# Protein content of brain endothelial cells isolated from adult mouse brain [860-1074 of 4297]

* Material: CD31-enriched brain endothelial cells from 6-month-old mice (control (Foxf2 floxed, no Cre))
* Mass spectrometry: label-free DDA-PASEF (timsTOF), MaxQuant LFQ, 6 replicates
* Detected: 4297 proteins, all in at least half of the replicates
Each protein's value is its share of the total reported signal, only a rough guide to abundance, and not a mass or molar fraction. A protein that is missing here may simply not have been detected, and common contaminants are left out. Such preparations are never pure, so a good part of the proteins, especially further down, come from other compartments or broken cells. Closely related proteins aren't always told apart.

860. Rps26 (Small ribosomal subunit protein eS26)	0.026%, annotated in: cytoplasm and cytosol
861. Parvb (Beta-parvin)	0.026%, annotated in: cell junction and focal adhesion
862. Tmem205 (Transmembrane protein 205)	0.026%, annotated in: membrane
863. Bcar1 (Breast cancer anti-estrogen resistance protein 1)	0.026%, annotated in: cell junction and focal adhesion
864. Mmut (Methylmalonyl-CoA mutase, mitochondrial)	0.026%, annotated in: mitochondrion and cytoplasm
865. Cdc37 (Hsp90 co-chaperone Cdc37)	0.026%, annotated in: cytoplasm
866. Utrn (Utrophin)	0.026%
867. Gja1 (Gap junction alpha-1 protein)	0.026%, annotated in: cell membrane and cell junction
868. Mtatp6 (ATP synthase F(0) complex subunit a)	0.026%, annotated in: mitochondrion
869. Cab39 (Calcium-binding protein 39)	0.026%, annotated in: cytoplasm
870. Sqor (Sulfide:quinone oxidoreductase, mitochondrial)	0.026%, annotated in: mitochondrion
871. Kcnj13 (Inward rectifier potassium channel 13)	0.026%, annotated in: membrane and cell membrane
872. Cmpk2 (UMP-CMP kinase 2, mitochondrial)	0.026%, annotated in: mitochondrion
873. Acad9 (Complex I assembly factor ACAD9, mitochondrial)	0.026%, annotated in: mitochondrion
874. Sec31a (Protein transport protein Sec31A)	0.026%, annotated in: cytoplasm and cytoplasmic vesicle
875. Capza1 (F-actin-capping protein subunit alpha-1)	0.026%, annotated in: cytoplasm and cytoskeleton
876. Mccc1 (Methylcrotonoyl-CoA carboxylase subunit alpha, mitochondrial)	0.026%, annotated in: mitochondrion
877. Rpl36 (Large ribosomal subunit protein eL36)	0.026%, annotated in: cytoplasm and cytosol
878. U2af2 (Splicing factor U2AF 65 kDa subunit)	0.026%, annotated in: nucleus
879. Aldh1b1 (Aldehyde dehydrogenase X, mitochondrial)	0.026%, annotated in: mitochondrion
880. Nme1 (Nucleoside diphosphate kinase A)	0.026%, annotated in: cytoplasm and nucleus
881. Naga (Alpha-N-acetylgalactosaminidase)	0.026%, annotated in: lysosome
882. Atp6v1e1 (V-type proton ATPase subunit E 1)	0.026%, annotated in: apical cell membrane and cytoplasmic vesicle
883. Napa (Alpha-soluble NSF attachment protein)	0.026%, annotated in: cell membrane
884. Srpra (Signal recognition particle receptor subunit alpha)	0.026%, annotated in: endoplasmic reticulum
885. Opa1 (Dynamin-like GTPase OPA1, mitochondrial)	0.026%, annotated in: mitochondrion
886. Psma1 (Proteasome subunit alpha type-1)	0.025%, annotated in: cytoplasm and nucleus
887. Aldoc (Fructose-bisphosphate aldolase C)	0.025%
888. Tor1aip1 (Torsin-1A-interacting protein 1)	0.025%, annotated in: nucleus
889. Pgls (6-phosphogluconolactonase)	0.025%, annotated in: cytoplasm
890. Sccpdh (Saccharopine dehydrogenase-like oxidoreductase)	0.025%
891. Mgst1 (Microsomal glutathione S-transferase 1)	0.025%, annotated in: endoplasmic reticulum and mitochondrion
892. Mtdh (Protein LYRIC)	0.025%, annotated in: endoplasmic reticulum and nucleus
893. Rpl29 (Large ribosomal subunit protein eL29)	0.025%, annotated in: cytoplasm
894. Cox4i2 (Cytochrome c oxidase subunit 4 isoform 2, mitochondrial)	0.025%, annotated in: mitochondrion
895. Grhpr (Glyoxylate reductase/hydroxypyruvate reductase)	0.025%
896. Capns1 (Calpain small subunit 1)	0.025%, annotated in: cytoplasm and cell membrane
897. Hdhd2 (Haloacid dehalogenase-like hydrolase domain-containing protein 2)	0.025%
898. Hexb (Beta-hexosaminidase subunit beta)	0.025%, annotated in: lysosome and cytoplasmic vesicle
899. Ctnnd1 (Catenin delta-1)	0.025%, annotated in: cell junction and adherens junction
900. Tmed4 (Transmembrane emp24 domain-containing protein 4)	0.025%, annotated in: endoplasmic reticulum
901. Nup133 (Nuclear pore complex protein Nup133)	0.025%, annotated in: nucleus and nuclear pore complex
902. Lrpprc (Leucine-rich PPR motif-containing protein, mitochondrial)	0.025%, annotated in: mitochondrion and nucleus
903. Copb1 (Coatomer subunit beta)	0.025%, annotated in: cytoplasm and Golgi
904. Nptn (Neuroplastin)	0.025%, annotated in: cell membrane and postsynaptic density
905. Mapk3 (Mitogen-activated protein kinase 3)	0.025%, annotated in: cytoplasm and nucleus
906. Hibch (3-hydroxyisobutyryl-CoA hydrolase, mitochondrial)	0.025%, annotated in: mitochondrion
907. Cisd2 (CDGSH iron-sulfur domain-containing protein 2)	0.025%, annotated in: endoplasmic reticulum and mitochondrion
908. Clta (Clathrin light chain A)	0.025%, annotated in: cytoplasmic vesicle membrane and membrane
909. Pgm1 (Phosphoglucomutase-1)	0.025%, annotated in: cytoplasm
910. Sorbs1 (Sorbin and SH3 domain-containing protein 1)	0.025%, annotated in: cell junction and adherens junction
911. Tmx1 (Thioredoxin-related transmembrane protein 1)	0.025%, annotated in: endoplasmic reticulum and mitochondrion
912. Ptgds (Prostaglandin-H2 D-isomerase)	0.025%, annotated in: rough endoplasmic reticulum and nucleus
913. Ap2a2 (AP-2 complex subunit alpha-2)	0.025%, annotated in: cell membrane and membrane
914. Trap1 (Heat shock protein 75 kDa, mitochondrial)	0.025%, annotated in: mitochondrion
915. G6pc3 (Glucose-6-phosphatase 3)	0.025%, annotated in: endoplasmic reticulum
916. Psma4 (Proteasome subunit alpha type-4)	0.025%, annotated in: cytoplasm and nucleus
917. Chchd2 (Coiled-coil-helix-coiled-coil-helix domain-containing protein 2)	0.025%, annotated in: nucleus and mitochondrion
918. Lsm5 (U6 snRNA-associated Sm-like protein LSm5)	0.025%, annotated in: nucleus
919. Sbds (Ribosome maturation protein SBDS)	0.025%, annotated in: cytoplasm and nucleus
920. Fech (Ferrochelatase, mitochondrial)	0.025%, annotated in: mitochondrion
921. Dhx9 (ATP-dependent RNA helicase A)	0.025%, annotated in: nucleus and nucleoplasm
922. Ndufa3 (NADH dehydrogenase [ubiquinone] 1 alpha subcomplex subunit 3)	0.025%, annotated in: mitochondrion
923. Cct7 (T-complex protein 1 subunit eta)	0.024%, annotated in: cytoplasm
924. Apoe (Apolipoprotein E)	0.024%, annotated in: secreted and extracellular space
925. Lima1 (LIM domain and actin-binding protein 1)	0.024%, annotated in: cytoplasm and cell junction
926. Rab5a (Ras-related protein Rab-5A)	0.024%, annotated in: cell membrane and early endosome membrane
927. Surf4 (Surfeit locus protein 4)	0.024%, annotated in: endoplasmic reticulum and Golgi
928. Uchl1 (Ubiquitin carboxyl-terminal hydrolase isozyme L1)	0.024%, annotated in: cytoplasm and endoplasmic reticulum
929. Cops8 (COP9 signalosome complex subunit 8)	0.024%, annotated in: cytoplasm and nucleus
930. Add3 (Gamma-adducin)	0.024%, annotated in: cytoplasm and cytoskeleton
931. Nup93 (Nuclear pore complex protein Nup93)	0.024%, annotated in: nucleus and nuclear pore complex
932. Ckap4 (Cytoskeleton-associated protein 4)	0.024%, annotated in: endoplasmic reticulum and cell membrane
933. Abcd3 (ATP-binding cassette sub-family D member 3)	0.024%, annotated in: peroxisome
934. Gcsh (Glycine cleavage system H protein, mitochondrial)	0.024%, annotated in: mitochondrion
935. Abcg2 (Broad substrate specificity ATP-binding cassette transporter ABCG2)	0.024%, annotated in: cell membrane and apical cell membrane
936. Slc44a1 (Choline transporter-like protein 1)	0.024%, annotated in: cell membrane and mitochondrion
937. Rab21 (Ras-related protein Rab-21)	0.024%, annotated in: endoplasmic reticulum and Golgi
938. Psme1 (Proteasome activator complex subunit 1)	0.024%
939. Lypla1 (Acyl-protein thioesterase 1)	0.024%, annotated in: cytoplasm and cell membrane
940. Cryzl2 (Quinone oxidoreductase-like protein 2)	0.024%
941. Dnaja1 (DnaJ homolog subfamily A member 1)	0.024%, annotated in: membrane and cytoplasm
942. Rab6a (Ras-related protein Rab-6A)	0.024%, annotated in: Golgi and cytoplasmic vesicle
943. Fus (RNA-binding protein FUS)	0.024%, annotated in: nucleus
944. Pecam1 (Platelet endothelial cell adhesion molecule)	0.024%, annotated in: cell membrane and membrane raft
945. Paics (Bifunctional phosphoribosylaminoimidazole carboxylase/phosphoribosylaminoimidazole succinocarboxamide synthetase)	0.024%
946. Stx7 (Syntaxin-7)	0.024%, annotated in: early endosome membrane
947. Rptor (Regulatory-associated protein of mTOR)	0.024%, annotated in: cytoplasm and lysosome
948. Twf1 (Twinfilin-1)	0.024%, annotated in: cytoplasm and cytoskeleton
949. Atp6v0d1 (V-type proton ATPase subunit d 1)	0.024%, annotated in: membrane and lysosome
950. Tmem33 (Transmembrane protein 33)	0.024%, annotated in: endoplasmic reticulum and melanosome
951. Atp11a (Phospholipid-transporting ATPase IH)	0.024%, annotated in: cell membrane and early endosome
952. Arf4 (ADP-ribosylation factor 4)	0.024%, annotated in: Golgi and membrane
953. Fundc2 (FUN14 domain-containing protein 2)	0.023%, annotated in: mitochondrion and nucleus
954. Cavin3 (Caveolae-associated protein 3)	0.023%, annotated in: cytoplasm and cytosol
955. Fmo2 (Dimethylaniline monooxygenase [N-oxide-forming] 2)	0.023%, annotated in: microsome membrane and endoplasmic reticulum
956. Cobll1 (Cordon-bleu protein-like 1)	0.023%
957. H3c2 (Histone H3.2)	0.023%, annotated in: nucleus and chromosome
958. Lman1 (Protein ERGIC-53)	0.023%, annotated in: endoplasmic reticulum and Golgi
959. Stxbp1 (Syntaxin-binding protein 1)	0.023%, annotated in: cytoplasm and cytosol
960. Tmem72 (Transmembrane protein 72)	0.023%, annotated in: membrane
961. Slc4a7 (Sodium bicarbonate cotransporter 3)	0.023%, annotated in: basolateral cell membrane and apical cell membrane
962. Nap1l4 (Nucleosome assembly protein 1-like 4)	0.023%, annotated in: nucleus and cytoplasm
963. Gstm7 (Glutathione S-transferase Mu 7)	0.023%, annotated in: cytoplasm
964. Septin4 (Septin-4)	0.023%, annotated in: cytoplasm and cell projection
965. Dusp3 (Dual specificity protein phosphatase 3)	0.023%, annotated in: nucleus and cytoplasm
966. Mccc2 (Methylcrotonoyl-CoA carboxylase beta chain, mitochondrial)	0.023%, annotated in: mitochondrion
967. Atp6v1h (V-type proton ATPase subunit H)	0.023%, annotated in: cytoplasmic vesicle and clathrin-coated vesicle membrane
968. Rab5b (Ras-related protein Rab-5B)	0.023%, annotated in: cell membrane and early endosome membrane
969. Sarnp (SAP domain-containing ribonucleoprotein)	0.023%, annotated in: nucleus
970. Rrbp1 (Ribosome-binding protein 1)	0.023%, annotated in: endoplasmic reticulum
971. Psmd4 (26S proteasome non-ATPase regulatory subunit 4)	0.023%
972. Cpne1 (Copine-1)	0.023%, annotated in: nucleus and cytoplasm
973. Ruvbl1 (RuvB-like 1)	0.023%, annotated in: nucleus and nucleoplasm
974. Gpm6b (Neuronal membrane glycoprotein M6-b)	0.023%, annotated in: membrane and cell membrane
975. Atp6v0c (V-type proton ATPase 16 kDa proteolipid subunit c)	0.023%, annotated in: cytoplasmic vesicle and clathrin-coated vesicle membrane
976. Ralb (Ras-related protein Ral-B)	0.023%, annotated in: cell membrane and midbody
977. Ppp1cb (Serine/threonine-protein phosphatase PP1-beta catalytic subunit)	0.023%, annotated in: cytoplasm and nucleus
978. Me2 (NAD-dependent malic enzyme, mitochondrial)	0.023%, annotated in: mitochondrion
979. Psma2 (Proteasome subunit alpha type-2)	0.023%, annotated in: cytoplasm and nucleus
980. Gls (Glutaminase kidney isoform, mitochondrial)	0.023%, annotated in: mitochondrion and cytoplasm
981. Rtn1 (Reticulon-1)	0.023%, annotated in: endoplasmic reticulum and Golgi
982. Lap3 (Cytosol aminopeptidase)	0.023%, annotated in: cytoplasm
983. Cbr1 (Carbonyl reductase [NADPH] 1)	0.023%, annotated in: cytoplasm
984. Dbt (Lipoamide acyltransferase component of branched-chain alpha-keto acid dehydrogenase complex, mitochondrial)	0.023%, annotated in: mitochondrion
985. Psmc4 (26S proteasome regulatory subunit 6B)	0.023%, annotated in: cytoplasm and nucleus
986. Npepps (Puromycin-sensitive aminopeptidase)	0.023%, annotated in: cytoplasm and cytosol
987. Tpr (Nucleoprotein TPR)	0.023%, annotated in: nucleus and nuclear pore complex
988. Pld1 (Phospholipase D1)	0.023%, annotated in: cytoplasm and perinuclear region
989. Ilf2 (Interleukin enhancer-binding factor 2)	0.022%, annotated in: nucleus and nucleolus
990. Rcc1 (Regulator of chromosome condensation)	0.022%, annotated in: nucleus and chromosome
991. Rabep2 (Rab GTPase-binding effector protein 2)	0.022%, annotated in: cytoplasm and early endosome
992. Glyr1 (Cytokine-like nuclear factor N-PAC)	0.022%, annotated in: nucleus and chromosome
993. Skp1 (S-phase kinase-associated protein 1)	0.022%
994. Stoml2 (Stomatin-like protein 2, mitochondrial)	0.022%, annotated in: cell membrane and mitochondrion
995. Adam10 (Disintegrin and metalloproteinase domain-containing protein 10)	0.022%, annotated in: cell membrane and Golgi
996. Rpl37a (Large ribosomal subunit protein eL43)	0.022%, annotated in: cytoplasm
997. Alad (Delta-aminolevulinic acid dehydratase)	0.022%, annotated in: cytoplasm and cytosol
998. Vps35 (Vacuolar protein sorting-associated protein 35)	0.022%, annotated in: cytoplasm and membrane
999. Kctd12 (BTB/POZ domain-containing protein KCTD12)	0.022%, annotated in: presynaptic cell membrane and postsynaptic cell membrane
1000. Tspo (Translocator protein)	0.022%, annotated in: mitochondrion and membrane
1001. Prodh (Proline dehydrogenase 1, mitochondrial)	0.022%, annotated in: mitochondrion
1002. Lman2 (Vesicular integral-membrane protein VIP36)	0.022%, annotated in: Golgi
1003. Cd34 (Hematopoietic progenitor cell antigen CD34)	0.022%, annotated in: membrane
1004. Spcs2 (Signal peptidase complex subunit 2)	0.022%, annotated in: endoplasmic reticulum
1005. Slc25a20 (Mitochondrial carnitine/acylcarnitine carrier protein)	0.022%, annotated in: mitochondrion
1006. Rer1 (Protein RER1)	0.022%, annotated in: Golgi
1007. Hnrnpll (Heterogeneous nuclear ribonucleoprotein L-like)	0.022%
1008. Cast (Calpastatin)	0.022%
1009. Cct4 (T-complex protein 1 subunit delta)	0.022%, annotated in: cytoplasm and melanosome
1010. Naca (Nascent polypeptide-associated complex subunit alpha, muscle-specific form)	0.022%, annotated in: cytoplasm and nucleus
1011. Rpl18a (Large ribosomal subunit protein eL20)	0.022%, annotated in: cytoplasm
1012. Cand1 (Cullin-associated NEDD8-dissociated protein 1)	0.022%, annotated in: cytoplasm and nucleus
1013. Pfn2 (Profilin-2)	0.022%, annotated in: cytoplasm and cytoskeleton
1014. Acot2 (Acyl-coenzyme A thioesterase 2, mitochondrial)	0.022%, annotated in: mitochondrion
1015. Sgpl1 (Sphingosine-1-phosphate lyase 1)	0.022%, annotated in: endoplasmic reticulum
1016. Tomm70 (Mitochondrial import receptor subunit TOM70)	0.022%, annotated in: mitochondrion
1017. Rpl36a (Large ribosomal subunit protein eL42)	0.022%, annotated in: cytoplasm
1018. Echdc3 (Enoyl-CoA hydratase domain-containing protein 3, mitochondrial)	0.022%, annotated in: mitochondrion
1019. Ccdc47 (PAT complex subunit CCDC47)	0.022%, annotated in: endoplasmic reticulum and rough endoplasmic reticulum membrane
1020. Itga3 (Integrin alpha-3)	0.022%, annotated in: cell membrane and cell projection
1021. Arcn1 (Coatomer subunit delta)	0.022%, annotated in: cytoplasm and Golgi
1022. Myo1c (Unconventional myosin-Ic)	0.022%, annotated in: cytoplasm and nucleus
1023. Mtap (S-methyl-5'-thioadenosine phosphorylase)	0.022%, annotated in: cytoplasm and nucleus
1024. Agpat1 (1-acyl-sn-glycerol-3-phosphate acyltransferase alpha)	0.021%, annotated in: endoplasmic reticulum
1025. Comt (Catechol O-methyltransferase)	0.021%, annotated in: cytoplasm and cell membrane
1026. Rab18 (Ras-related protein Rab-18)	0.021%, annotated in: endoplasmic reticulum and Golgi
1027. Khsrp (Far upstream element-binding protein 2)	0.021%, annotated in: nucleus and cytoplasm
1028. Psma3 (Proteasome subunit alpha type-3)	0.021%, annotated in: cytoplasm and nucleus
1029. Eogt (EGF domain-specific O-linked N-acetylglucosamine transferase)	0.021%, annotated in: endoplasmic reticulum
1030. Rps24 (Small ribosomal subunit protein eS24)	0.021%, annotated in: cytoplasm and nucleus
1031. Cops4 (COP9 signalosome complex subunit 4)	0.021%, annotated in: cytoplasm and nucleus
1032. G3bp1 (Ras GTPase-activating protein-binding protein 1)	0.021%, annotated in: cytoplasm and cytosol
1033. Ngp (Neutrophilic granule protein)	0.021%, annotated in: secreted and cytoplasmic granule
1034. Slc39a4 (Zinc transporter ZIP4)	0.021%, annotated in: cell membrane and recycling endosome membrane
1035. Macrod1 (ADP-ribose glycohydrolase MACROD1)	0.021%, annotated in: nucleus
1036. Actr1b (Beta-centractin)	0.021%, annotated in: cytoplasm and cytoskeleton
1037. Rps23 (Small ribosomal subunit protein uS12)	0.021%, annotated in: cytoplasm and cytosol
1038. Cherp (Calcium homeostasis endoplasmic reticulum protein)	0.021%, annotated in: cytoplasm and perinuclear region
1039. Set (Protein SET)	0.021%, annotated in: cytoplasm and cytosol
1040. Pon2 (Serum paraoxonase/arylesterase 2)	0.021%, annotated in: membrane
1041. Glrx5 (Glutaredoxin-related protein 5, mitochondrial)	0.021%, annotated in: mitochondrion
1042. Slc25a24 (Mitochondrial adenyl nucleotide antiporter SLC25A24)	0.021%, annotated in: mitochondrion
1043. Atp6v1d (V-type proton ATPase subunit D)	0.021%, annotated in: membrane and cytoplasmic vesicle
1044. Tfg (TFG protein)	0.021%
1045. Map2 (Microtubule-associated protein 2)	0.021%, annotated in: cytoplasm and cytoskeleton
1046. Lpp (Lipoma-preferred partner homolog)	0.021%, annotated in: nucleus and cytoplasm
1047. Slc27a1 (Long-chain fatty acid transport protein 1)	0.021%, annotated in: cell membrane and mitochondrion
1048. S100a8 (Protein S100-A8)	0.021%, annotated in: secreted and cytoplasm
1049. Mtnd1 (NADH-ubiquinone oxidoreductase chain 1)	0.021%, annotated in: mitochondrion
1050. Pmpcb (Mitochondrial-processing peptidase subunit beta)	0.021%, annotated in: mitochondrion
1051. Nutf2 (Nuclear transport factor 2)	0.021%, annotated in: cytoplasm and cytosol
1052. Atp11c (Phospholipid-transporting ATPase 11C)	0.021%, annotated in: cell membrane and endoplasmic reticulum
1053. Exoc5 (Exocyst complex component 5)	0.021%, annotated in: cytoplasm and midbody
1054. Glg1 (Golgi apparatus protein 1)	0.021%, annotated in: cell membrane and Golgi
1055. Sncg (Gamma-synuclein)	0.021%, annotated in: cytoplasm and perinuclear region
1056. Ca14 (Carbonic anhydrase 14)	0.021%, annotated in: membrane
1057. Dhrs1 (Dehydrogenase/reductase SDR family member 1)	0.021%, annotated in: endoplasmic reticulum
1058. Mt2 (Metallothionein-2)	0.021%
1059. Dync2h1 (Cytoplasmic dynein 2 heavy chain 1)	0.021%, annotated in: cytoplasm and cytoskeleton
1060. Hebp1 (Heme-binding protein 1)	0.021%, annotated in: cytoplasm
1061. Hnrnph1 (Heterogeneous nuclear ribonucleoprotein H)	0.021%, annotated in: nucleus and nucleoplasm
1062. Sec61g (Protein transport protein Sec61 subunit gamma)	0.021%, annotated in: endoplasmic reticulum
1063. Mlec (Malectin)	0.021%, annotated in: endoplasmic reticulum
1064. Dab2ip (Disabled homolog 2-interacting protein)	0.021%, annotated in: cytoplasm and cell membrane
1065. Pgm2 (Phosphopentomutase)	0.021%, annotated in: cytoplasm and cytosol
1066. Hspa1a/Hspa1b (Heat shock 70 kDa protein 1A)	0.021%, annotated in: cytoplasm and nucleus
1067. Ehd1 (EH domain-containing protein 1)	0.021%, annotated in: recycling endosome membrane and early endosome membrane
1068. Gpx4 (Phospholipid hydroperoxide glutathione peroxidase GPX4)	0.021%, annotated in: mitochondrion and cytoplasm
1069. Ctsl (Procathepsin L)	0.021%, annotated in: lysosome and apical cell membrane
1070. Aco1 (Cytoplasmic aconitate hydratase)	0.021%, annotated in: cytoplasm and cytosol
1071. Gorasp2 (Golgi reassembly-stacking protein 2)	0.021%, annotated in: Golgi and endoplasmic reticulum
1072. Ace2 (Angiotensin-converting enzyme 2)	0.021%, annotated in: secreted and cell membrane
1073. Ergic1 (Endoplasmic reticulum-Golgi intermediate compartment protein 1)	0.021%, annotated in: endoplasmic reticulum and Golgi
1074. Dazap1 (DAZ-associated protein 1)	0.021%, annotated in: cytoplasm and nucleus